== Rps27a (Ubiquitin-ribosomal protein eS31 fusion protein), Mus musculus (entries 1 to 220 of 440) ==

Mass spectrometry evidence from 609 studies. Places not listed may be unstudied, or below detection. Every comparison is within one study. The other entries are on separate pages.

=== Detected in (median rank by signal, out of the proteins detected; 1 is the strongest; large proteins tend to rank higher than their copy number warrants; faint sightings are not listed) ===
* pluripotent stem cells	#4 of 7000 (1 study)
* Hepa 1-6 cells	#5 of 4500 (1 study)
* pancreatic epithelial cells	#10 of 5400 (1 study)
* cultured microglia	#12 of 7000 (1 study)
* pancreatic cancer cells	#13 of 7100 (1 study)
* cortical GFP-negative cells	#10 of 3900 (2 studies, 7 to 14)
* femur	#15 of 6200 (1 study)
* pelvis	#15 of 6100 (1 study)
* tenocytes	#16 of 6200 (1 study)
* leukemia stem cells	#16 of 6100 (2 studies)
* forearm bone	#17 of 6400 (1 study)
* Pfa1 embryonic fibroblasts	#10 of 1900 (1 study)
* hematopoietic progenitor cells	#19 of 6600 (1 study)
* calvaria	#16 of 4600 (1 study)
* γδT17 cells	#19 of 6100 (1 study)
* 1-cell embryo	#13 of 2500 (1 study)
* brainstem	#22 of 5000 (2 studies, 15 to 28)
* Hoxb8 progenitor cells	#22 of 4800 (1 study)
* BV-2 cells	#26 of 5300 (2 studies, 14 to 37)
* bone marrow pro/pre-B cells	#23 of 4200 (1 study)
* thymus	#32 of 8000 (1 study)
* fetal liver HSPCs	#22 of 3800 (1 study)
* C2C12 cells	#26 of 4900 (3 studies, 12 to 390)
* spermatocytes	#31 of 7000 (1 study)
* paw skin	#32 of 6900 (2 studies, 27 to 37)
* CD8+ T cells	#31 of 6500 (11 studies, middle half 10 to 140)
* embryonic fibroblasts	#26 of 4500 (18 studies, middle half 14 to 100)
* IMG microglial cells	#35 of 7700 (2 studies, 28 to 42)
* cytotoxic T cells	#33 of 6800 (3 studies, 28 to 39)
* microglia	#31 of 6000 (7 studies, 11 to 180)
* T cells	#34 of 6800 (2 studies, 30 to 38)
* hippocampal neurons	#37 of 8000 (1 study)
* lineage-negative bone marrow cells	#27 of 4000 (1 study)
* mast cells	#35 of 6600 (1 study)
* small intestine	#35 of 6000 (2 studies, 30 to 40)
* Pfa1 cells	#29 of 4100 (1 study)
* liver sinusoidal endothelial cells	#37 of 6500 (1 study)
* MIN6 cells	#42 of 8300 (1 study)
* cortical cultures	#30 of 4200 (1 study)
* gonadal white adipocytes	#41 of 7600 (1 study)
* spleen B cells	#37 of 5900 (2 studies, 16 to 58)
* immortalized macrophages	#35 of 4900 (1 study)
* cortical cultures (Mus musculus with Human alphaherpesvirus 1)	#32 of 4100 (1 study)
* activated B cells	#47 of 7800 (2 studies, 11 to 83)
* embryo	#40 of 5400 (2 studies, 4 to 75)
* Hoxb8-derived macrophages	#39 of 5100 (2 studies, 38 to 40)
* NIH-3T3 cells	#41 of 5700 (5 studies, 15 to 400)
* Th17 cells	#38 of 4600 (2 studies, 20 to 55)
* embryo head	#48 of 7400 (1 study)
* Hoxb8-derived neutrophils	#35 of 3900 (1 study)
* embryonic stem cells	#40 of 4900 (17 studies, middle half 22 to 100)
* oocytes	#26 of 2000 (3 studies, 10 to 350)
* colon (Mus musculus with Citrobacter rodentium)	#42 of 4700 (1 study)
* sciatic nerve	#50 of 6400 (5 studies, 20 to 510)
* ML-1 cells	#57 of 7000 (1 study)
* dorsal root ganglion	#56 of 6600 (2 studies, 22 to 89)
* kidney glomerulus	#64 of 8800 (1 study)
* induced regulatory T cells	#43 of 3800 (1 study)
* ileum	#42 of 3600 (2 studies, 22 to 63)
* glomeruli	#70 of 9700 (1 study)
* bone marrow	#64 of 7600 (2 studies, 21 to 110)
* glomerulus	#59 of 6100 (3 studies, 16 to 79)
* somatosensory cortex	#12 of 250 (1 study)
* 2-cell embryo	#36 of 2200 (1 study)
* cortical neurons	#53 of 4800 (6 studies, 27 to 560)
* spleen	#63 of 6600 (9 studies, middle half 22 to 150)
* hepatoma cells	#73 of 8600 (1 study)
* heart endothelial cells	#23 of 820 (1 study)
* ovary	#67 of 6900 (2 studies, 29 to 100)
* round spermatids	#68 of 7000 (1 study)
* thoracic aorta	#75 of 7900 (1 study)
* cortico-hippocampal neurons	#52 of 3800 (1 study)
* spinal cord macrophages	#78 of 8400 (1 study)
* intestine	#75 of 7600 (3 studies, 73 to 320)
* hypothalamus	#46 of 2900 (6 studies, 26 to 330)
* lung tumor-derived cells	#38 of 1800 (1 study)
* Ba/F3 cells	#68 of 5700 (1 study)
* CD4+ T cells	#77 of 7100 (5 studies, 2 to 200)
* lens fiber cells	#44 of 2300 (1 study)
* cultured hippocampal neurons	#62 of 4400 (1 study)
* pancreatic islets	#61 of 4300 (4 studies, 36 to 1300)
* gastric epithelial cells	#62 of 4400 (1 study)
* distal colon	#73 of 6000 (1 study)
* ileum (Mus musculus with Schistosoma mansoni)	#31 of 1100 (1 study)
* blood basophils	#58 of 3700 (1 study)
* blood myeloid cells	#74 of 6000 (1 study)
* cortical thymic epithelial cells	#52 of 2900 (1 study)
* stomach	#85 of 7700 (3 studies, 42 to 830)
* cerebellum	#59 of 3600 (9 studies, middle half 30 to 240)
* proximal colon	#76 of 5900 (1 study)
* saliva	#52 of 2700 (1 study)
* spinal cord	#59 of 3500 (3 studies, 30 to 120)
* B cells	#84 of 6800 (2 studies, 36 to 130)
* skeletal muscle endothelial cells	#29 of 810 (1 study)
* spermatogonia	#82 of 5900 (2 studies, 52 to 110)
* pulmonary artery smooth muscle cells	#50 of 2200 (1 study)
* skin	#79 of 5500 (2 studies, 48 to 110)
* forebrain excitatory neurons	#75 of 4700 (1 study)
* tibialis anterior muscle	#49 of 2000 (3 studies, 45 to 57)
* T-cell blasts	#71 of 4100 (1 study)
* blood progenitor cells	#100 of 8300 (1 study)
* bone marrow neutrophils	#71 of 4000 (3 studies, 25 to 980)
* forebrain	#99 of 7600 (1 study)
* testis	#98 of 6600 (6 studies, 35 to 1800)
* cerebral cortex	#98 of 6300 (5 studies, 52 to 1300)
* naive CD4+ T cells	#61 of 2300 (2 studies, 26 to 96)
* intestinal epithelial cells	#110 of 7300 (1 study)
* Th2 cells	#110 of 7200 (2 studies, 26 to 190)
* retina	#83 of 3800 (10 studies, middle half 42 to 280)
* pancreatic cancer organoids	#97 of 5100 (1 study)
* GT1-7 cells	#87 of 3700 (1 study)
* large intestine	#120 of 7300 (1 study)
* cortex	#80 of 2900 (2 studies, 61 to 99)
* small mesenteric artery	#50 of 1100 (1 study)
* prostate	#86 of 3100 (2 studies, 84 to 87)
* aorta	#79 of 2600 (2 studies, 74 to 84)
* gastrocnemius muscle	#83 of 2700 (5 studies, 34 to 570)
* gonadal adipose tissue	#130 of 6400 (1 study)
* small cell lung cancer cells	#120 of 5700 (1 study)
* gonadal white adipose tissue	#53 of 1000 (1 study)
* cecal submucosal edema	#76 of 2100 (1 study)
* primary myoblasts	#110 of 4100 (1 study)
* cecum	#110 of 4200 (1 study)
* visceral adipose tissue	#140 of 6300 (2 studies, 100 to 180)
* lung adenocarcinoma cells	#130 of 5500 (1 study)
* cancer-associated fibroblasts	#130 of 5500 (1 study)
* immortalized bone marrow-derived macrophages	#110 of 3900 (2 studies, 93 to 130)
* head	#140 of 5800 (1 study)
* LSK hematopoietic stem and progenitor cells	#71 of 1500 (1 study)
* brain endothelial cells	#54 of 880 (3 studies, 37 to 57)
* bone marrow monocytes	#120 of 4100 (1 study)
* middle cerebral artery	#60 of 1100 (1 study)
* Paneth cells	#130 of 4600 (1 study)
* Paneth cells (Mus musculus with Salmonella enterica)	#130 of 4600 (1 study)
* circle of Willis	#120 of 4000 (1 study)
* fibroblasts	#150 of 6400 (2 studies, 98 to 210)
* subcutaneous adipose tissue	#150 of 6200 (2 studies, 92 to 210)
* striatum	#140 of 5700 (7 studies, 48 to 720)
* lung endothelial cells	#58 of 900 (1 study)
* skin fibroblasts	#140 of 5400 (1 study)
* lens	#120 of 3100 (2 studies, 69 to 160)
* kidney tubules	#160 of 6100 (2 studies, 160 to 170)
* subcutaneous white adipose tissue	#160 of 5900 (2 studies, 130 to 190)
* blastocyst	#140 of 4400 (3 studies, 31 to 640)
* hippocampus	#140 of 4000 (30 studies, middle half 82 to 390)
* PMJ2-R cells	#42 of 370 (1 study)
* right ventricle	#160 of 4800 (4 studies, 45 to 190)
* superior mesenteric artery	#110 of 2400 (1 study)
* gastruloids	#170 of 5000 (1 study)
* left ventricle	#170 of 4800 (5 studies, 60 to 190)
* brain	#180 of 5100 (27 studies, middle half 64 to 430)
* hepatocytes	#170 of 3900 (5 studies, 42 to 2900)
* alveolar type 2 cells	#160 of 3700 (1 study)
* colon epithelial cells	#200 of 5800 (4 studies, 90 to 4700)
* colon	#160 of 3600 (8 studies, middle half 84 to 240)
* thalamus	#270 of 8800 (1 study)
* pancreas	#190 of 4200 (2 studies, 100 to 280)
* triceps brachii muscle	#130 of 2000 (1 study)
* full-grown oocytes	#170 of 3200 (2 studies, 9 to 330)
* right atrium	#220 of 5500 (2 studies, 200 to 250)
* muscle	#180 of 3500 (3 studies, 140 to 360)
* muscle satellite cells	#160 of 2700 (1 study)
* left atrium	#220 of 5300 (2 studies, 170 to 280)
* lung	#250 of 6500 (12 studies, middle half 120 to 470)
* neural stem cells	#200 of 4000 (3 studies, 99 to 640)
* preosteoclasts	#230 of 5600 (1 study)
* CGR8 cells	#250 of 6000 (1 study)
* primary hepatocytes	#230 of 4900 (2 studies, 110 to 360)
* kidney	#260 of 5700 (15 studies, middle half 110 to 440)
* liver	#230 of 4500 (68 studies, middle half 120 to 400)
* cortical neurons (Mus musculus with West Nile virus)	#240 of 4800 (1 study)
* heart left ventricle	#250 of 5000 (3 studies, 200 to 2600)
* bone marrow inflammatory monocytes	#290 of 6700 (1 study)
* Renca cells	#110 of 920 (1 study)
* mini-oocytes	#280 of 6000 (1 study)
* sublingual gland	#240 of 3900 (1 study)
* skeletal muscle	#240 of 3700 (10 studies, middle half 140 to 400)
* heart	#250 of 3700 (18 studies, middle half 180 to 390)
* tear fluid	#130 of 1100 (1 study)
* sperm	#280 of 4600 (2 studies, 150 to 410)
* periodontal ligament	#97 of 500 (1 study)
* prefrontal cortex	#350 of 6200 (3 studies, 140 to 610)
* dorsal root ganglion macrophages	#190 of 1900 (1 study)
* soleus muscle	#220 of 2400 (7 studies, 37 to 970)
* dendritic cells	#110 of 560 (1 study)
* neural progenitor cells	#230 of 2400 (3 studies, 180 to 250)
* RIL-175 cells	#210 of 1900 (1 study)
* medial prefrontal cortex	#230 of 2400 (1 study)
* synovial fluid cells	#270 of 3100 (1 study)
* jejunum	#400 of 6700 (2 studies, 6 to 800)
* bone marrow-derived macrophages	#430 of 6200 (7 studies, 19 to 3800)
* iKras PDAC cells	#400 of 5100 (1 study)
* mIMCD3 cells	#420 of 5400 (1 study)
* KP-1 cells	#350 of 3600 (1 study)
* embryonic heart ventricle	#140 of 500 (1 study)
* AML12 cells	#380 of 3900 (2 studies, 25 to 740)
* pancreatic beta cells	#320 of 2700 (2 studies, 210 to 430)
* posterior presomitic mesoderm	#540 of 7400 (1 study)
* MC3T3 cells	#140 of 480 (1 study)
* TtT/GF cells	#280 of 2000 (1 study)
* kidney medullary cells	#420 of 4200 (1 study)
* quadriceps muscle	#420 of 4200 (2 studies, 290 to 550)
* Purkinje cells	#340 of 2600 (1 study)
* cardiomyocytes	#420 of 3900 (2 studies, 220 to 620)
* macrophages	#500 of 5500 (2 studies, 61 to 940)
* hematopoietic stem cells	#270 of 1500 (3 studies, 40 to 580)
* podocytes	#600 of 7400 (1 study)
* KPK cells	#430 of 3700 (1 study)
* submandibular gland	#440 of 3900 (1 study)
* intestinal crypts	#460 of 4100 (1 study)
* anterior presomitic mesoderm	#640 of 7500 (1 study)
* Y1 cells	#460 of 3400 (1 study)
* primary neurons	#780 of 9200 (1 study)
* frontal cortex	#520 of 4000 (2 studies, 310 to 730)
* RAW264.7 cells	#520 of 3800 (4 studies, 20 to 2600)
* CLU177 cells	#550 of 4100 (1 study)
* brown adipose tissue	#550 of 4000 (4 studies, 58 to 2100)
* somites	#770 of 7500 (1 study)
* extensor digitorum longus muscle	#540 of 3400 (2 studies, 110 to 980)
* amniotic fluid	#230 of 530 (1 study)